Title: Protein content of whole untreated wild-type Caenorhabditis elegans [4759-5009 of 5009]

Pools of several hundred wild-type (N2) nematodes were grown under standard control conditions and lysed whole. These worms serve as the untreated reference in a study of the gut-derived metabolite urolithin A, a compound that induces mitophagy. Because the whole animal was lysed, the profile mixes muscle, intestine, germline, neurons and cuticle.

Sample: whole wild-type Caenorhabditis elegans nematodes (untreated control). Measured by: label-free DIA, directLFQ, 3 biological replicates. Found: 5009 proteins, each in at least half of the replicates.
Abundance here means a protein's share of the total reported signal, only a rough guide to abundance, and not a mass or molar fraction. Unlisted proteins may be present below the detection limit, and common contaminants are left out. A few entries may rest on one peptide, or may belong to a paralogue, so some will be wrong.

CELE_Y18H1A.9 (Zinc carboxypeptidase A 1): 1.1 ppm; gpaa-1 (Chitin synthase): 1.1 ppm; eng-1 (Endo-beta-N-acetylglucosaminidase): 1.1 ppm; ttm-5 (Putative sphingolipid delta(4)-desaturase/C4-monooxygenase): 1.1 ppm; CELE_F23F1.6 (Cationic amino acid transporter C-terminal domain-containing protein): 1.1 ppm; gna-1 (Glucosamine 6-phosphate N-acetyltransferase): 1.1 ppm; C08F1.6 (DUF1624 domain-containing protein): 1.1 ppm; cutl-9 (ZP domain-containing protein): 1.1 ppm; sir-2.1 (NAD-dependent protein deacetylase sir-2.1): 1.1 ppm; jac-1 (Juxtamembrane domain-associated catenin): 1.1 ppm; pnk-1 (pantothenate kinase): 1.1 ppm; snrp-27 (U4/U6.U5 small nuclear ribonucleoprotein 27 kDa protein): 1.1 ppm; nspg-12 (DUF19 domain-containing protein): 1.1 ppm; col-63 (Nematode cuticle collagen N-terminal domain-containing protein): 1.1 ppm; hlb-1 (Liprin-beta homolog): 1.1 ppm; CELE_F35F10.6 (DUF2470 domain-containing protein): 1.1 ppm; CELE_F22G12.5 (PH domain-containing protein): 1.1 ppm; mlcd-1 (Malonyl-CoA decarboxylase, mitochondrial): 1.1 ppm; bli-3 (Dual oxidase 1): 1.1 ppm; ggtb-1 (Probable geranylgeranyl transferase type-2 subunit beta): 1.1 ppm; C02B10.6 (Protein-tyrosine phosphatase): 1.1 ppm; CELE_F29B9.11 (Cytochrome c oxidase polypeptide VIIc): 1.1 ppm.
CELE_Y39B6A.3 (Iron-sulfur cluster assembly 1 homolog, mitochondrial): 1.1 ppm; CELE_Y54E5B.2 (WD_REPEATS_REGION domain-containing protein): 1.1 ppm; CELE_ZC477.3 (Coiled-coil domain-containing protein 51): 1.1 ppm; CELE_W01A8.8 (DUF19 domain-containing protein): 1.1 ppm; nanp-1 (Phosphoglycolate phosphatase): 1.1 ppm; rskd-1 (PX domain-containing protein): 1.1 ppm; sgo-1 (Shugoshin): 1.1 ppm; CELE_W05H9.2 (Dynein heavy chain 7, axonemal): 1 ppm; CELE_F49B2.3 (C2H2-type domain-containing protein): 1 ppm; CELE_M04G7.2 (Protein-tyrosine phosphatase): 1 ppm; cdk-9 (Probable cyclin-dependent kinase 9): 1 ppm; efl-2 (Transcription factor efl-2): 1 ppm; popl-5 (Ribonuclease P/MRP protein subunit POP5): 1 ppm; mig-10 (Abnormal cell migration protein 10): 1 ppm; CELE_F46B6.4 (Hflx-type G domain-containing protein): 1 ppm; CELE_F35F10.1 (PAW domain-containing protein): 1 ppm; ech-8 (Enoyl-CoA Hydratase): 1 ppm; CELE_Y71H2AM.12 (Ras-related protein Rab-18): 1 ppm; vps-72 (Vacuolar protein sorting-associated protein 72 homolog): 1 ppm; CELE_Y38F1A.1 (Exocyst complex component Sec10): 1 ppm; kin-24 (Tyrosine-protein kinase): 1 ppm; CELE_T05C1.3 (Uncharacterized protein): 1 ppm.
B0310.1 (Uncharacterized protein B0310.1): 1 ppm; pole-2 (Probable DNA polymerase epsilon subunit 2): 1 ppm; nas-20 (Zinc metalloproteinase nas-20): 1 ppm; fubl-3 (K Homology domain-containing protein): 0.99 ppm; CELE_F54H12.7 (ADP-ribosylation factor-like protein 6-interacting protein 4): 0.99 ppm; gpx-7 (Glutathione peroxidase): 0.99 ppm; ech-3 (Enoyl-CoA hydratase): 0.98 ppm; CELE_Y105E8A.21 (C2H2-type domain-containing protein): 0.98 ppm; nish-1 (PX domain-containing protein): 0.98 ppm; pid-5 (Protein pid-5): 0.98 ppm; CELE_R05G9.3 (Transmembrane protein): 0.97 ppm; CELE_T12B3.2 (Major facilitator superfamily (MFS) profile domain-containing protein): 0.97 ppm; CELE_R07E4.5 (VWFA domain-containing protein): 0.97 ppm; CELE_Y46G5A.18 (R3H-associated N-terminal domain-containing protein): 0.97 ppm; abhd-12 (Serine aminopeptidase S33 domain-containing protein): 0.97 ppm; CELE_M01D1.12 (F-box associated domain-containing protein): 0.97 ppm; xnp-1 (Transcriptional regulator ATRX homolog): 0.96 ppm; mig-15 (Serine/threonine-protein kinase mig-15): 0.96 ppm; C26C6.9 (GOLD domain-containing protein): 0.96 ppm; taf-5 (Transcription initiation factor TFIID subunit 5): 0.96 ppm; CELE_F43B10.1 (EF-hand domain-containing protein): 0.95 ppm; CELE_T24B8.7 (UBA domain-containing protein): 0.95 ppm.
CELE_Y97E10AR.1 (BTB domain-containing protein): 0.94 ppm; chd-3 (Chromodomain-helicase-DNA-binding protein 3 homolog): 0.94 ppm; trpp-1 (Trafficking protein particle complex subunit): 0.93 ppm; cnep-1 (CTD nuclear envelope phosphatase 1 homolog): 0.93 ppm; inx-22 (Innexin): 0.93 ppm; dyrb-1 (Dynein light chain roadblock): 0.93 ppm; noca-1 (Non-centrosomal microtubule array protein 1): 0.92 ppm; xnd-1 (X chromosome NonDisjunction factor): 0.91 ppm; ppm-1.d (PPM-type phosphatase domain-containing protein): 0.91 ppm; CELE_Y94H6A.3 (PRP16): 0.91 ppm; cyb-1 (G2/mitotic-specific cyclin-B1): 0.91 ppm; clh-6 (Chloride channel protein): 0.91 ppm; CELE_Y69H2.3 (Follistatin-like domain-containing protein): 0.91 ppm; gba-1 (Putative glucosylceramidase 1): 0.91 ppm; gst-21 (glutathione transferase): 0.9 ppm; knl-1 (Outer kinetochore KNL1 complex subunit knl-1): 0.9 ppm; ndub-8 (NADH dehydrogenase [ubiquinone] 1 beta subcomplex subunit 8, mitochondrial): 0.9 ppm; cyn-10 (Peptidyl-prolyl cis-trans isomerase 10): 0.9 ppm; acl-5 (Phospholipid/glycerol acyltransferase domain-containing protein): 0.9 ppm; C27F2.9 (JmjC domain-containing protein): 0.9 ppm; CELE_F52E4.5 (Fucose-specific lectin): 0.89 ppm; CELE_K09G1.1 (MARVEL domain-containing protein): 0.89 ppm.
CELE_Y50D7A.3 (phosphorylase kinase): 0.88 ppm; nhr-1 (Nuclear hormone receptor family member nhr-1): 0.88 ppm; tre-1 (Trehalase): 0.88 ppm; CELE_Y32H12A.7 (ABC1 atypical kinase-like domain-containing protein): 0.88 ppm; him-19 (FBD domain-containing protein): 0.88 ppm; evl-20 (ADP-ribosylation factor-like protein 2): 0.87 ppm; CELE_Y46D2A.2 (CUB_2 domain-containing protein): 0.87 ppm; nssp-43 (SnoaL-like domain-containing protein): 0.87 ppm; smr-1 (Tudor domain-containing protein): 0.87 ppm; CELE_T19B4.5 (Uncharacterized protein): 0.87 ppm; CELE_Y50D7A.10 (ADF-H domain-containing protein): 0.87 ppm; twk-8 (Potassium channel domain-containing protein): 0.87 ppm; chd-1 (Chromodomain-helicase-DNA-binding protein 1): 0.86 ppm; kin-20 (Casein kinase I isoform delta): 0.85 ppm; dgk-2 (Diacylglycerol kinase): 0.84 ppm; CELE_T04G9.7 (DUF148 domain-containing protein): 0.84 ppm; CELE_F58E6.13 (EGF-like domain-containing protein): 0.84 ppm; sinh-1 (Stress-activated map kinase-interacting protein 1 homolog): 0.83 ppm; madf-8 (MADF domain-containing protein): 0.83 ppm; B0393.9 (Insulin/EGF-Receptor L Domain protein): 0.83 ppm; osm-7 (Uncharacterized protein): 0.82 ppm; CELE_ZK632.14 (DNA/RNA-binding protein Alba-like domain-containing protein): 0.82 ppm.
lact-2 (Beta-lactamase domain-containing protein 2): 0.81 ppm; flap-1 (Leucine-rich repeat flightless-interacting protein 2): 0.81 ppm; sru-39 (Serpentine Receptor, class T): 0.81 ppm; pgl-2 (P granule abnormality protein 2): 0.81 ppm; acl-8 (Phospholipid/glycerol acyltransferase domain-containing protein): 0.81 ppm; C08E8.4 (NADAR domain-containing protein): 0.8 ppm; CELE_Y37D8A.19 (Secreted protein): 0.8 ppm; pigv-1 (GPI mannosyltransferase pigv-1): 0.8 ppm; C29E4.15 (DUF2189 domain-containing protein): 0.8 ppm; tag-281 (Uncharacterized protein): 0.79 ppm; ncx-3 (Calx-beta domain-containing protein): 0.79 ppm; ftr-1 (F-box domain-containing protein): 0.79 ppm; rbm-5 (RNA-binding protein 5): 0.78 ppm; thn-2 (Pathogenesis-related protein 5-like): 0.78 ppm; CELE_T23G11.1 (Transmembrane protein): 0.78 ppm; zfp-1 (Zinc finger protein zfp-1): 0.77 ppm; nhr-35 (Nuclear hormone receptor family member nhr-35): 0.77 ppm; tsct-1 (Protein tsct-1): 0.76 ppm; vps-34 (Phosphatidylinositol 3-kinase catalytic subunit type 3): 0.76 ppm; CELE_Y56A3A.6 (WH2 domain-containing protein): 0.75 ppm; dhhc-6 (Palmitoyltransferase): 0.75 ppm; clec-57 (C-type LECtin): 0.75 ppm.
kqt-1 (Potassium voltage-gated channel subfamily KQT member 5): 0.75 ppm; C13B7.6 (Uncharacterized protein): 0.74 ppm; xpf-1 (DNA repair endonuclease XPF): 0.74 ppm; mina-1 (Messenger RNA-binding inhibitor of apoptosis 1): 0.74 ppm; B0001.8 (SET domain-containing protein): 0.74 ppm; CELE_F43G9.4 (PWWP domain-containing protein): 0.73 ppm; dus-2 (DRBM domain-containing protein): 0.73 ppm; bath-42 (BTB and MATH domain-containing protein 42): 0.73 ppm; CELE_F08D12.7 (T20D4.11-like domain-containing protein): 0.73 ppm; tth-1 (Thymosin beta): 0.72 ppm; tbc-9 (Rab-GAP TBC domain-containing protein): 0.72 ppm; CELE_W02H5.2 (SOCS box domain-containing protein): 0.71 ppm; rad-54.b (DNA repair and recombination protein RAD54-like): 0.71 ppm; CELE_T19H12.3 (Secreted salivary protein): 0.71 ppm; hsp-16.2/hsp-16.1 (Heat shock protein hsp-16.2): 0.7 ppm; K07E8.7 (Uncharacterized protein K07E8.7): 0.69 ppm; lig-4 (DNA ligase IV): 0.69 ppm; tftc-3 (TPR_REGION domain-containing protein): 0.69 ppm; memo-1 (Protein memo-1 homolog): 0.69 ppm; ubxn-2 (UBX domain-containing protein 2): 0.69 ppm; viro-2 (WH1 domain-containing protein): 0.69 ppm; oac-59 (Acyl_transf_3 domain-containing protein): 0.68 ppm.
dnj-22 (J domain-containing protein): 0.68 ppm; gpx-4 (Glutathione peroxidase): 0.68 ppm; C43E11.5 (Tyrosine-protein phosphatase domain-containing protein): 0.68 ppm; cyp-33e2 (CYtochrome P450 family): 0.67 ppm; math-20 (MATH domain-containing protein): 0.67 ppm; ttyh-1 (Protein tweety homolog 1): 0.67 ppm; CELE_T23G11.11 (Transmembrane protein): 0.66 ppm; spd-1 (Protein regulator of cytokinesis 1): 0.66 ppm; acs-2 (Medium-chain acyl-CoA ligase ACSF2, mitochondrial): 0.66 ppm; mif-3 (MIF-like protein mif-3): 0.66 ppm; par-2 (RING-type domain-containing protein): 0.66 ppm; CELE_Y22D7AL.15 (LITAF domain-containing protein): 0.65 ppm; hsp-12.1 (Heat-shock protein 12.1): 0.64 ppm; sma-9 (Transcription factor sma-9): 0.64 ppm; B0238.9 (Headcase N-terminal domain-containing protein): 0.64 ppm; oxy-4 (Probable cytosolic Fe-S cluster assembly factor oxy-4): 0.63 ppm; CELE_F16H6.10 (FTH domain-containing protein): 0.63 ppm; mtm-6 (Phosphatidylinositol-3,5-bisphosphate 3-phosphatase MTMR6): 0.63 ppm; cdr-1 (CaDmium Responsive): 0.63 ppm; CELE_Y82E9BR.19 (F-box domain-containing protein): 0.63 ppm; lmd-1 (LysM domain-containing protein): 0.62 ppm; ipmk-1 (Kinase): 0.62 ppm.
nsy-1 (Mitogen-activated protein kinase kinase kinase nsy-1): 0.62 ppm; CELE_Y4C6B.7 (Activin_recp domain-containing protein): 0.61 ppm; CELE_T02E1.2 (Fungal_trans domain-containing protein): 0.61 ppm; C27D8.2 (BACK domain-containing protein): 0.61 ppm; dct-6 (Protein dct-6): 0.61 ppm; syx-7 (t-SNARE coiled-coil homology domain-containing protein): 0.6 ppm; atg-9 (Autophagy-related protein 9): 0.59 ppm; CELE_F10D2.10 (Hydrolase_4 domain-containing protein): 0.59 ppm; jmjd-1.2 (Lysine-specific demethylase 7 homolog): 0.59 ppm; ttr-39 (Transthyretin-like family protein): 0.59 ppm; rnp-5 (RRM domain-containing protein): 0.58 ppm; chil-24 (GH18 domain-containing protein): 0.58 ppm; CELE_F44E5.4 (Heat shock protein 70): 0.58 ppm; cir-1 (CBF1-interacting co-repressor CIR N-terminal domain-containing protein): 0.58 ppm; col-139 (Nematode cuticle collagen N-terminal domain-containing protein): 0.58 ppm; popl-1 (Ribonucleases P/MRP protein subunit popl-1): 0.58 ppm; skpt-1 (F-box domain-containing protein): 0.58 ppm; tlf-1 (TATA box-binding protein-like 1): 0.57 ppm; CELE_F54D8.6 (C2H2-type domain-containing protein): 0.57 ppm; nep-1 (Neprilysin-1): 0.56 ppm; hap-1 (Inosine triphosphate pyrophosphatase): 0.56 ppm; nep-20 (NEPrilysin metallopeptidase family): 0.55 ppm.
hrg-14 (MFS domain-containing protein): 0.54 ppm; F54C8.1 (Probable 3-hydroxyacyl-CoA dehydrogenase F54C8.1): 0.54 ppm; CELE_F58H1.8 (Uncharacterized protein): 0.54 ppm; nurf-1 (Nucleosome-remodeling factor subunit NURF301-like): 0.54 ppm; CELE_ZK287.7 (RNA_ligase domain-containing protein): 0.54 ppm; rike-1 (RING-type domain-containing protein): 0.54 ppm; cgef-1 (DH domain-containing protein): 0.54 ppm; Y73F4A.2 (DOMON domain-containing protein Y73F4A.2): 0.53 ppm; cyk-1 (WAPL domain-containing protein): 0.53 ppm; dhs-5 (Uncharacterized oxidoreductase dhs-5): 0.53 ppm; CELE_F59E12.1 (Bromo domain-containing protein): 0.53 ppm; CELE_F41D3.8 (Interleukin-22 receptor subunit alpha-1): 0.53 ppm; srh-48 (Serpentine Receptor, class H): 0.53 ppm; ire-1 (Serine/threonine-protein kinase/endoribonuclease ire-1): 0.52 ppm; CELE_F26E4.4 (DNA-directed RNA polymerase III subunit RPC4): 0.52 ppm; abi-1 (SH3 domain-containing protein): 0.52 ppm; sac-2 (SAC domain-containing protein): 0.52 ppm; CELE_F36H12.10 (Protein-tyrosine phosphatase): 0.51 ppm; CELE_F11D5.1 (PH domain-containing protein): 0.51 ppm; C46C2.5 (DUF19 domain-containing protein): 0.51 ppm; coa-4 (Cytochrome Oxidase Assembly subunits): 0.51 ppm; rrf-1 (RNA-directed RNA polymerase): 0.5 ppm.
phf-14 (PHD-type domain-containing protein): 0.5 ppm; zyg-11 (Early embryogenesis protein zyg-11): 0.5 ppm; arch-1 (Protein archease-like): 0.49 ppm; rft-2 (Riboflavin transporter rft-2): 0.48 ppm; ceh-92 (Homeobox-cysteine loop-homeobox domain-containing protein): 0.48 ppm; best-14 (Bestrophin homolog 14): 0.47 ppm; rab-30 (Ras-related protein Rab-30): 0.46 ppm; CELE_F44D12.2 (DUF7622 domain-containing protein): 0.46 ppm; hcp-4 (CENP-C-like protein HCP-4): 0.46 ppm; ubc-19 (UBC core domain-containing protein): 0.46 ppm; frk-1 (Fer-related kinase 1): 0.45 ppm; F35H12.5 (Uncharacterized protein F35H12.5): 0.45 ppm; cyy-1 (Cyclin-Y): 0.43 ppm; CELE_F22B5.4 (Mitochondrial cytochrome c oxidase subunit VIa): 0.41 ppm; F26F2.7 (Protein TAPT1 homolog): 0.41 ppm; thum-3 (THUMP domain-containing protein): 0.4 ppm; CELE_F09F9.1 (MARVEL domain-containing protein): 0.39 ppm; CELE_ZK1248.5 (DUF1248 domain-containing protein): 0.39 ppm; CELE_ZK1053.2 (Uncharacterized protein): 0.39 ppm; smc-6 (Structural maintenance of chromosomes protein 6 homolog smc-6): 0.39 ppm; mce-1 (Methylmalonyl-CoA epimerase, mitochondrial): 0.38 ppm; sbp-1 (Sterol regulatory element binding protein sbp-1): 0.38 ppm.
kgb-2 (Stress-activated protein kinase JNK): 0.37 ppm; CELE_R01B10.3 (Solute carrier family 3 member 2 N-terminal domain-containing protein): 0.36 ppm; fbxa-1 (F-box domain-containing protein): 0.36 ppm; rom-5 (rhomboid protease): 0.35 ppm; rbbp-5 (Retinoblastoma-binding protein homolog 5): 0.34 ppm; mdt-20 (Mediator of RNA polymerase II transcription subunit 20): 0.31 ppm; ocrl-1 (Rho-GAP domain-containing protein): 0.29 ppm; mfsd-10 (Major facilitator superfamily (MFS) profile domain-containing protein): 0.27 ppm; clh-5 (Chloride channel protein): 0.2 ppm.